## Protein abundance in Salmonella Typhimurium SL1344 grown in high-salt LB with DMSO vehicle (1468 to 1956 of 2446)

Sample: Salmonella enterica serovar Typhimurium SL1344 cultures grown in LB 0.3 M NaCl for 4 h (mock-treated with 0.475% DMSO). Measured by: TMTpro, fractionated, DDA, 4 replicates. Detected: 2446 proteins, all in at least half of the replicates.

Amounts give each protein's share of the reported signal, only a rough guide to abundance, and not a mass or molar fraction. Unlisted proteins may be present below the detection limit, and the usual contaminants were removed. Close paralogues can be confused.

Gene or accession	Name	Share (ppm)
ygeA	conserved hypothetical protein	40
ubiC	chorismate lyase	40
FQ312003.1_prot_CBW18064.1_1969	predicted bacteriophage protein	40
degS	serine protease	39
yggG	conserved hypothetical protein	39
yohF	hypothetical oxidoreductase	39
mltA	membrane-bound lytic murein transglycosylase A precursor	39
yhjQ	conserved hypothetical protein	39
mrr	Mrr restriction system protein	39
ruvA	Holliday junction DNA helicase ruvA.	39
pduD	diol dehydratase medium subunit	39
yacL	conserved hypothetical protein	39
FQ312003.1_prot_CBW20514.1_4428	conserved hypothetical protein	39
yccK	hypothetical protein in helD-serT intergenic region	39
FQ312003.1_prot_CBW19426.1_3336	possible GntR-family transcriptional regulator	39
FQ312003.1_prot_CBW20554.1_4468	hypothetical transcriptional regulatory protein	38
yggN	hypothetical protein	38
yecC	hypothetical ABC-transport ATP-binding protein	38
hisB	bifunctional histidine biosynthesis protein (imidazoleglycerol-ph	38
ybbJ	hypothetical membrane protein	38
FQ312003.1_prot_CBW16943.1_844	hypothetical membrane protein	37
yibL	conserved hypothetical protein	37
hyaF2	hydrogenase-1 operon protein HyaF2	37
FQ312003.1_prot_CBW18221.1_2127	conserved hypothetical protein	37
yfcE	conserved hypothetical protein	37
rpoS	RNA polymerase sigma subuni	37
osmC	osmotically inducible protein C	37
pspF	psp operon transcriptional activator PspF	37
galR	HTH-type transcriptional regulator GalR	37
FQ312003.1_prot_CBW17509.1_1412	hypothetical secreted protein	36
nsrR	nitric oxide sensitive transcriptional repressor	36
FQ312003.1_prot_CBW20215.1_4128	conserved hypothetical protein	36
xylA	D-xylose isomerase	36
cdaR	conserved hypothetical protein	36
recJ	single-stranded DNA-specific exonuclease	36
yeaO	predicted bacteriophage protein	36
cdd	cytidine deaminase	36
cpdA	cyclic 3',5'-adenosine monophosphate phosphodiesterase	36
malK	maltose/maltodextrin transport ATP-binding protein	36
solA	N-methyl-L-tryptophan oxidase	36
FQ312003.1_prot_CBW20105.1_4018	hypothetical protein	35
celC	phosphoenolpyruvate dependent phosphotransferase enzyme III-cellobiose	35
FQ312003.1_prot_CBW17161.1_1062	hypothetical transcriptional regulator	35
rimM	16S rRNA processing protein rimM. Probable 16S rRNA processing protein rimM.	35
rffA	lipopolysaccharide biosynthesis protein	35
yhbW	possible monooxygenase	35
invH	SPI-1 type 3 secretion system pilotin	35
gltP	proton glutamate symport protein	35
asrA	anaerobic sulfite reductase subunit A	35
ytfJ	hypothetical exported protein	35
yeaY	inner or outer membrane protein	35
hutI	imidazolonepropionase	35
FQ312003.1_prot_CBW18734.1_2642	hypothetical exported protein	35
ptpS	6-pyruvoyl tetrahydrobiopterin synthase	35
ygfE	conserved hypothetical protein	35
ygjO	conserved hypothetical protein	35
FQ312003.1_prot_CBW19594.1_3504	hypothetical IclR-family transcriptional regulator	35
yfiH	conserved hypothetical protein	34
sufS	hypothetical amintransferase	34
yajF	hypothetical ROK-family protein	34
cheZ	chemotaxis protein CheZ	34
yfcG	hypothetical glutathione-S transferase	34
yncD	probable TonB-dependent receptor YncD precursor	34
yceI	Hypothetical UPF0312 protein <ORFName> precursor.	34
yrbF	possible ABC-transport protein, ATP-binding component	34
argE	acetylornithine deacetylase	34
malF	maltose transport inner membrane protein	34
yqhC	probable AraC-family trancriptional regulatory protein	34
tas	possible oxidoreductase	34
rpoN	RNA polymerase sigma-54 factor (sigma-N)	34
sfsA	Sugar fermentation stimulation protein homolog.	34
cI	bacteriophage repressor protein cI	34
yffH	conserved hypothetical protein	34
nuoH	NADH dehydrogenase I chain H	33
dgkA	diacylglycerol kinase	33
fimZ	probable transcriptional regulator (FimXZ protein)	33
rfbJ	CDP-abequose synthase	33
yffB	conserved hypothetical protein	33
hslR	heat shock protein	33
gcvR	glycine cleavage system transcriptional repressor	33
yciA	hypothetical acyl-coA hydrolase	33
mgtA	Mg(2+) transport ATPase, P-type	33
ydcI	hypothetical LysR-family transcriptional regulatory protein	33
mraZ	conserved hypothetical protein.	33
fdnG	formate dehydrogenase N (nitrate-inducible, alpha subunit)	33
livK	leucine-specific binding protein	33
menC	O-succinylbenzoate synthase	33
rbsC	high affinity ribose transport protein	33
mutM	formamidopyrimidine-DNA glycosylase	32
yjiH	hypothetical membrane protein	32
yjbB	hypothetical membrane protein	32
fliS	flagellar protein FliS	32
FQ312003.1_prot_CBW20082.1_3995	alcohol dehydrogenase	32
dapF	diaminopimelate epimerase	32
ssrB	two-component response regulator	32
hisD	histidinol dehydrogenase	32
folP	dihydropteroate synthase	32
cycA	D-serine/D-alanine/glycine transporter	32
gudD	probable glucarate dehydratase 1	32
yafJ	conserved hypothetical protein	32
mdlA	hypothetical ABC transporter ATP-binding membrane protein	32
lasT	hypothetical RNA methyltransferase	32
gph	phosphoglycolate phosphatase	32
yidR	hypothetical ATP/GTP-binding protein	32
oppC	oligopeptide transport system permease protein (OppC)	31
hexR	hypothetical hex-regulon repressor	31
astD	succinylglutamic semialdehyde dehydrogenase	31
ftsJ	cell division protein	31
yfaZ	conserved hypothetical protein	31
FQ312003.1_prot_CBW18593.2_2501	dimethyl sulfoxide reductase	31
ydfH	hypothetical regulatory protein	31
FQ312003.1_prot_CBW19043.1_2951	conserved hypothetical protein	31
yhcM	hypothetical ATP/GTP-binding protein	31
yheV	conserved hypothetical protein	31
zntR	hypothetical Zn(II)-responsive regulator	31
zntB	hypothetical membrane transport protein	31
fadD	long-chain-fatty-acid--CoA ligase	31
mlc	hypothetical regulatory protein	31
ymfB	hypothetical mutT family protein	31
hydA	hydrogenase maturation protein	31
tus	DNA replication terminus site-binding protein	31
dnaQ	DNA polymerase III epsilon subunit	31
yfgE	conserved hypothetical protein	31
rfbD	dTDP-4-dehydrorhamnose reductase	31
FQ312003.1_prot_CBW17516.1_1420	hypothetical ABC transporter ATP/GTP-binding protein	31
tyrA	chorismate mutase/prephenate dehydrogenase	30
lctR	hypothetical L-lactate dehydrogenase operon regulator	30
ybdL	hypothetical aminotransferase	30
phoU	phosphate transport system regulatory protein	30
livJ	leu/ile/val/thr-binding protein	30
znuA	high-affinity zinc uptake system periplasmic binding protein	30
ycdY	conserved hypothetical protein	30
gcvA	regulatory protein for glycine cleavage pathway	30
cobS	cobalamin (5'-phosphate) synthase	30
yhhK	conserved hypothetical protein	30
FQ312003.1_prot_CBW18798.1_2706	predicted bacteriophage protein	30
ygcF	conserved hypothetical protein	30
rumA	hypothetical RNA methyltransferase	30
yciI	conserved hypothetical protein	30
ybaK	conserved hypothetical protein	30
yhbC	conserved hypothetical protein	30
gntR	gluconate utilization operon repressor	30
gltK	glutamate/aspartate transport system permease protein GltK	30
cysN	Sulfate adenylyltransferase subunit 1	30
asrB	anaerobic sulfite reductase subunit B	30
sfbA	lipoprotein	29
yigA	conserved hypothetical protein	29
FQ312003.1_prot_CBW18360.1_2266	hypothetical 2,4-dihydroxyhept-2-ene-1,7-dioic acid aldolase	29
lpxB	Lipid-A-disaccharide synthase	29
leuC	3-isopropylmalate dehydratase large subunit	29
yihW	hypothetical DeoR-family transcriptional regulator	29
yrbA	conserved hypothetical protein	29
tqsA	hypothetical membrane protein	29
pstB	phosphate transport ATP-binding protein	29
metC	beta-cystathionase	29
FQ312003.1_prot_CBW17167.1_1068	hypothetical oxidoreductase	29
xylR	xylose operon regulatory protein	29
phsA	thiosulfate reductase precursor	29
ycfC	conserved hypothetical protein	29
ydeI	hypothetical periplasmic protein	29
moeA	molybdopterin biosynthesis MoeA protein	29
yjjI	conserved hypothetical protein	28
sciZ	probable secreted protein (SPI-6 associated)	28
avtA	valine--pyruvate aminotransferase	28
ptr	protease III precursor (pitrilysin)	28
purT	phosphoribosylglycinamide formyltransferase 2	28
FQ312003.1_prot_CBW20529.1_4443	probable aspartate racemase	28
envZ	two-component sensor kinase EnvZ	28
rimJ	ribosomal-protein-alanine acetyltransferase	28
ydiU	conserved hypothetical protein	28
mrdB	rod shape-determining protein RodA	28
prkB	phosphoribulokinase	28
amiA	probable N-acetylmuramoyl-L-alanine amidase	28
tdcB	catabolic threonine dehydratase	28
nagD	NagD protein	28
srfA	virulence protein	28
alr-a	Alanine racemase	27
pduE	diol dehydratase small subunit	27
hmpA	flavohemoprotein (haemoglobin-like protein)	27
FQ312003.1_prot_CBW19831.1_3742	hypothetical secreted protein	27
pagC	outer membrane invasion protein (PagC)	27
pliC	hypothetical secreted protein	27
kdpE	KDP operon transcriptional regulatory protein	27
tdk	Thymidine kinase	27
FQ312003.1_prot_CBW18514.1_2421	Hypothetical acetyltransferase <ORFName	27
yoaA	hypothetical ATP-dependent helicase	27
pdgL	D-alanyl-D-alanine dipeptidase	27
fliZ	FliZ protein	27
pspE	bacteriophage shock protein E precursor	27
yfeA	hypothetical membrane protein	27
menE	O-succinylbenzoic acid-CoA ligase	27
apaG	CorD protein	27
yqjG	conserved hypothetical protein	27
corA	magnesium and cobalt transport protein	26
ptsN	nitrogen regulatory IIA protein	26
FQ312003.1_prot_CBW19830.1_3741	hypothetical NtrC-family transcriptional regulator	26
ybeA	conserved hypothetical protein	26
yjeK	conserved hypothetical protein	26
ampE	AmpE protein	26
FQ312003.1_prot_CBW20095.1_4008	hypothetical protein	26
FQ312003.1_prot_CBW20569.1_4483	conserved hypothetical protein	26
yjfQ	probable transcriptional regulator	26
exuT	hexuronate transporter	26
fliG	flagellar motor switch protein FliG	26
ytfB	conserved hypothetical protein	26
engB	ATP/GTP-binding protein	26
FQ312003.1_prot_CBW18417.1_2323	conserved hypothetical protein	26
yifA	possible LysR-family transcriptional regulatory protein	26
corB	hypothetical membrane protein	26
ydaL	conserved hypothetical protein	26
ybjX	hypothetical virK protein	26
celA	PTS system, cellobiose-specific IIB component	26
gltD	glutamate synthase (NADPH) small chain	26
ccmG2	cytochrome C-type biogenesis protein	26
ilvH	acetolactate synthase isozyme III small subunit	26
yoaE	hypothetical membrane protein	26
ychN	conserved hypothetical protein	26
chaA	hypothetical calcium/proton antiporter	26
FQ312003.1_prot_CBW18432.1_2338	hypothetical transcriptional regulator	26
ybcJ	conserved hypothetical protein	26
hutG	formiminoglutamase	26
FQ312003.1_prot_CBW19849.1_3760	probable permease	26
recC	exonuclease V subunit	25
srlR	glucitol operon repressor	25
FQ312003.1_prot_CBW19658.1_3568	hypothetical anaerobic C4 dicarboxylate membrane transport protein	25
thrB	Homoserine kinase	25
FQ312003.1_prot_CBW19657.1_3567	L-asparginase	25
yjcE	hypothetical sodium/hydrogen exchanger family protein	25
nlpC	hypothetical lipoprotein	25
yhhM	hypothetical inner membrane protein	25
emtA	membrane-bound lytic murein transglycosylase E	25
tppB	hypothetical proton/oligopeptide symporter	25
yhdP	possible exported protein	25
yraL	conserved hypothetical protein	25
gyrI	hypothetical DNA gyrase inhibitory protein	25
rihC	hypothetical nucleoside hydrolase (IUNH family)	25
yfhB	hypothetical membrane protein	24
FQ312003.1_prot_CBW18662.1_2570	predicted bacteriophage protein	24
finO	conjugative transfer regulatory protein	24
FQ312003.1_prot_CBW17701.1_1605	hypothetical oxidoreductase	24
yibK	hypothetical RNA-methyltransferase	24
citF	citrate lyase alpha chain	24
nth	endonuclease III	24
fimA	type-1 fimbrial protein, a chain precursor	24
gutD	sorbitol-6-phosphate 2-dehydrogenase (glucitol-6-phosphate dehydrogenase)	24
yhgE	hypothetical membrane protein	24
metJ	repressor of the methionine regulon	24
oppB	oligopeptide transport system permease protein (OppB)	24
rffM	probable UDP-N-acetyl-D-mannosaminuronic acid transferase	24
zur	zinc uptake regulation protein	24
nhaB	regulator of intracellular pH	23
tamA	Translocation and assembly module subunit TamA	23
yqgE	conserved hypothetical protein	23
ycjX	hypothetical ATP-binding protein	23
yifL	hypothetical lipoprotein	23
mesJ	cell cycle protein MesJ	23
ccmH1	cytochrome c-type biogenesis protein H1	23
exoX	exodeoxyribonuclease X	23
yliA	hypothetical ABC transporter ATP-binding protein	23
FQ312003.1_prot_CBW17648.1_1552	hypothetical esterase	23
actP	Sodium:solute symporter family protein	23
yeiU	hypothetical membrane protein	23
sdhC	succinate dehydrogenase cytochrome b-556 subunit	22
FQ312003.1_prot_CBW17874.1_1779	conserved hypothetical protein	22
sbcC	exonuclease SbcC	22
apeE	outer membrane esterase	22
ybiO	hypothetical membrane protein	22
mltC	membrane-bound lytic murein transglycosylase C	22
fimD	outer membrane usher protein FimD precursor	22
cls	Cardiolipin synthetase	22
ruvB	Holliday junction DNA helicase ruvB.	22
yfeD	conserved hypothetical protein	22
menD	menaquinone biosynthesis protein	22
hutC	histidine utilization repressor	22
rtn	rtn protein	22
yfeY	hypothetical outer membrane lipoprotein	22
dnaC	DNA replication protein	22
yeiH	hypothetical membrane protein	22
bcsC	probable endoglucanase precursor	21
dbpA	ATP-independent RNA helicase (DbpA)	21
ybgJ	conserved hypothetical protein	21
ipk	4-diphosphocytidyl-2-C-methyl-D-erythritol kinase	21
FQ312003.1_prot_CBW18870.1_2778	hypothetical membrane protein	21
trpA	Tryptophan synthase alpha chain	21
FQ312003.1_prot_CBW16646.1_546	hypothetical membrane protein	21
dgt	Deoxyguanosinetriphosphate triphosphohydrolase	21
srfC	virulence protein	21
yigP	conserved hypothetical protein	21
fdnH	formate dehydrogenase, nitrate-inducible, iron-sulfur subunit (formate dehydrogenase-n beta subunit) (f	21
flgI	Flagellar P-ring protein precursor	21
hyaA2	uptake hydrogenase small subunit	21
ydeV	hypothetical sugar kinase	21
bisC	biotin sulfoxide reductase	21
coaA	pantothenate kinase	21
ptsA	phosphoe	21
rnt	ribonuclease T	21
astB	succinylarginine dihydrolase	21
FQ312003.1_prot_CBW16908.1_809	transcriptional regulator (iron dependant repressor family)	21
cbiC	precorrin-8X methylmutase	21
asnCb	regulatory protein	21
ycdC	hypothetical transcriptional regulator	21
pduP	hypothetical CoA-dependent proprionaldehyde dehydrogenase	21
FQ312003.1_prot_CBW16265.1_165	conserved hypothetical protein	21
acrD	hypothetical efflux pump	21
ydcF	conserved hypothetical protein	21
ygcY	probable glucarate dehydratase	20
FQ312003.1_prot_CBW19108.1_3016	conserved hypothetical protein	20
yidE	hypothetical membrane protein	20
rfaH	transcriptional activator	20
recG	ATP-dependent DNA helicase	20
purE	phosphoribosylaminoimidazole carboxylase catalytic subunit	20
cutC	hypothetical copper homeostasis protein	20
ycbC	hypothetical membrane protein	20
rfaC	lipopolysaccharide heptosyltransferase-1	20
rna	ribonuclease I precursor	20
norR	transcriptional activator o	20
pheP	phenylalanine-specific permease	20
FQ312003.1_prot_CBW19463.1_3373	shikimate dehydrogenase	20
cueR	copper efflux regulator	20
yejA	hypothetical transport system periplasmic binding protein	20
garD	D-galactarate dehydratase	20
FQ312003.1_prot_CBW20559.1_4473	hypothetical sugar isomerase	20
dgoR	galactonate operon transcriptional repressor	20
alr-b	alanine racemase	20
mazG	conserved hypothetical protein	20
lplA	lipoate-protein ligase A	20
yigQ	hypothetical exported protein	20
ubiF	hypothetical monooxygenase	20
yegS	conserved hypothetical protein	20
idnO	gluconate 5-dehydrogenase (ec 1.1.1.69) (5-keto-d-gluconate 5-reductase)	20
cbiO	hypothetical cobalt transport ATP-binding protein	20
FQ312003.1_prot_CBW18694.2_2602	hypothetical DNA-binding protein	20
ygdK	conserved hypothetical protein	20
FQ312003.1_prot_CBW18668.1_2576	predicted bacteriophage protein	20
FQ312003.1_prot_CBW19592.1_3502	hypothetical dehydratase	20
ybeB	conserved hypothetical protein	20
yheL	conserved hypothetical protein	20
csiE	stationary phase inducible protein CsiE	20
fruK	1-phosphofructokinase	19
FQ312003.1_prot_CBW18540.1_2447	hypothetical protein	19
yedJ	conserved hypothetical protein	19
yggJ	conserved hypothetical protein	19
rnk	regulator of nucleoside diphosphate kinase	19
rnfG	Electron transport complex protein rnfG	19
nrdE	ribonucleoside-diphosphate reductase 2 alpha chain	19
aroP	Aromatic amino acid transport protein AroP	19
surE	Acid phosphatase surE	19
priA	primosomal protein replication factor	19
nhoA	N-hydroxyarylamine O-acetyltransferase	19
cysD	ATP sulfurylase (ATP:sulfate adenyltransferase)	19
folB	dihydroneopterin aldolase	19
metE	5-methyltetrahydropteroyltriglutamate-homocysteine methyltransferase	19
ybgS	hypothetical exported protein	19
FQ312003.1_prot_CBW17292.1_1193	conserved hypothetical protein	19
pcm	Protein-L-isoaspartate O-methyltransferase	19
FQ312003.1_prot_CBW17398.1_1299	hypothetical transporter	19
nudC	conserved hypothetical protein	19
ygiH	hypothetical membrane protein	19
folK	2-amino-4-hydroxy-6-hydroxymethyldihydropteridinepyrophosphokinase	19
gmk	5'guanylate kinase	19
mliC	lipoprotein	19
yrdC	conserved hypothetical protein	19
recR	recombination protein RecR	19
tolR	tolR protein	19
iclR	acetate operon repressor	18
yccS	hypothetical membrane protein	18
cedA	cell division activator CedA	18
sopE	Type III secretion system effector protein, invasion-associated secreted protein-by rearranging the actin cytoskeleton and disrupting tight junctions	18
cbiG	cobalamin biosynthesis protein	18
motB	motility protein B	18
glnQ	glutamine transport ATP-binding protein GlnQ	18
yieF	conserved hypothetical protein	18
yadG	hypothetical ABC transporter ATP-binding protein	18
ydhJ	hypothetical HlyD-family protein	18
ccdB	toxin addiction system	18
rfaI	lipopolysaccharide 1,3-galactosyltransferase	18
norM	Probable multidrug resistance protein norM	18
fepE	responsible for the production of very long (VL) modal length LPS Oag	18
fadH	2,4-dienoyl-CoA reductase	18
cheY	chemotaxis protein CheY	18
dnaG	DNA primase	18
ybhK	conserved hypothetical protein	18
mutH	DNA mismatch repair protein mutH	18
FQ312003.1_prot_CBW17270.1_1171	hypothetical secreted protein	18
yfhP	conserved hypothetical protein	18
yciS	conserved hypothetical protein	18
yehT	hypothetical two-component system response regulator	18
sufD	conserved hypothetical protein	18
yhbS	hypothetical acetyltransferase	18
ycfL	hypothetical lipoprotein	18
fucO	1,2-propanediol oxidoreductase (lactaldehyde reductase)	18
kefB	glutathione-regulated potassium-efflux system protein (K(+)/H(+)antiporter)	18
ybhR	hypothetical inner membrane protein	18
yhhW	conserved hypothetical protein	17
hsdS	type I restriction enzyme	17
xylB	xylulose kinase	17
sgaH	hypothetical hexulose-6-phosphate synthase	17
yhiN	hypothetical exported protein	17
speC	ornithine decarboxylase, constitutive (ec 4.1.	17
yahO	probable secreted protein	17
ycfS	hypothetical exported protein	17
yqeF	probable acetyl-CoA acetyltransferase	17
argI	ornithine carbamoyltransferase	17
tdcD	propionate kinase	17
nlpI	conserved hypothetical protein	17
dcuS	two-component sensor kinase	17
glpG	hypothetical membrane protein	17
FQ312003.1_prot_CBW19976.1_3888	conserved hypothetical protein	17
citE	citrate lyase beta chain	17
FQ312003.1_prot_CBW17881.1_1786	hypothetical acetyltransferase	17
kup	membrane transport protein	17
trpB	tryptophan synthase beta chain	17
eutC	Ethanolamine ammonia-lyase light chain	17
nanT	hypothetical sialic acid transporter	17
yijC	possible TetR-family trancriptional regulatory protein	17
deoR	deoxyribose operon repressor	17
rimL	ribosomal-protein-serine acetyltransferase	17
FQ312003.1_prot_CBW19848.1_3759	hypothetical protein	16
ycjG	hypothetical mandelate racemase / muconate lactonizing enzyme family protein	16
ilvB	acetohydroxy acid synthase I, small subunit	16
fepA	ferrienterobactin receptor precursor	16
FQ312003.1_prot_CBW18686.1_2594	predicted bacteriophage protein	16
ylbA	conserved hypothetical protein	16
dppF	dipeptide transport ATP-binding protein DppF	16
narQ	nitrate/nitrite sensor protein NarQ	16
fdoI	formate dehydrogenase-O gamma subunit	16
ybbA	hypothetical ABC transporter ATP-binding protein	16
metB	cystathionine gamma-synthase	16
topB	DNA topoisomerase III	16
yfgJ	conserved hypothetical protein	16
oat	probable aminotransferase	16
nudH	RNA pyrophosphohydrolase	16
gltS	glutamate permease	16
lipB	lipoate-protein ligase B (lipoate biosynthesis protein B)	16
hisP	histidine transport ATP-binding protein	16
FQ312003.1_prot_CBW20511.1_4425	hypothetical ABC-type sugar/spermidine/putrescine transport systems, atpase component	16
cysH	Phosphoadenosine phosphosulfate reductase	16
hemA	Glutamyl-tRNA reductase	16
FQ312003.1_prot_CBW20464.1_4378	conserved hypothetical protein	16
lpxK	tetraacyldisaccharide 4'-kinase	16
allC	allantoate amidohydrolase	16
yqjH	conserved hypothetical protein	16
yebU	conserved hypothetical protein	16
yjcO	hypothetical exported protein	16
araC	arabinose operon regulatory protein	15
FQ312003.1_prot_CBW20265.1_4178	hypothetical exported protein	15
sufB	conserved hypothetical protein	15
prpE	PrpE protein	15
yehX	ABC transporter ATP-binding protein	15
menA	menaquinone biosynthetic protein	15
tatD	hypothetical deoxyribonuclease	15
tctD	Transcriptional regulatory protein TctD	15
hemK	HemK protein, hypothetical protoporphyrinogen oxidase	15
FQ312003.1_prot_CBW18248.1_2154	hypothetical n-hydroxybenzoate hydroxylase	15
moeB	molybdopterin biosynthesis MoeB protein	15
pldA	detergent-resistant phospholipase A	15
yrdD	conserved hypothetical protein	15
FQ312003.1_prot_CBW19663.1_3573	hypothetical membrane protein	15
FQ312003.1_prot_CBW18371.1_2277	conserved hypothetical protein	15
envE	hypothetical lipoprotein	15
prmA	ribosomal protein L11 methyltransferase	15
secG	protein-export membrane protein	15
speE	Spermidine synthase	15
fadI	hypothetical 3-ketoacyl-CoA thiolase	14
ygaF	hypothetical GAB DTP gene cluster repressor	14
yjgM	hypothetical acetyltransferase	14
FQ312003.1_prot_CBW20227.1_4140	hypothetical membrane protein	14
FQ312003.1_prot_CBW19754.1_3664	hypothetical lacI family transcriptional regulator regulator	14
ggt	gamma-glutamyltranspeptidase precursor	14
cheR	chemotaxis protein methyltransferase	14
fucR	l-fucose operon activator	14
FQ312003.1_prot_CBW16157.1_56	oxaloacetate decarboxylase alpha chain	14
FQ312003.1_prot_CBW18543.1_2450	hypothetical exported protein	14
gtrBa	bactoprenol glucosyl transferase	14
yafE	hypothetical methyltransferase	14
dlhH	hypothetical hydrolase	14
ubiX	hypothetical decarboxylase	14
melA	alpha-galactosidase	14
napB	cytochrome c-type protein NapB precursor	14
FQ312003.1_prot_CBW20331.1_4244	conserved hypothetical protein	14
yhjK	conserved hypothetical protein	14
FQ312003.1_prot_CBW16984.1_885	conserved hypothetical protein	14
FQ312003.1_prot_CBW19205.1_3113	conserved hypothetical protein	14
mnmC	conserved hypothetical protein	14
uhpA	two-component system response regulator protein	14
yecM	conserved hypothetical protein	14
garL	5-keto-4-deoxy-D-glucarate aldolase	14
sapF	peptide transport system ATP-binding protein SapF	14
flgK	flagellar hook-associated protein 1	14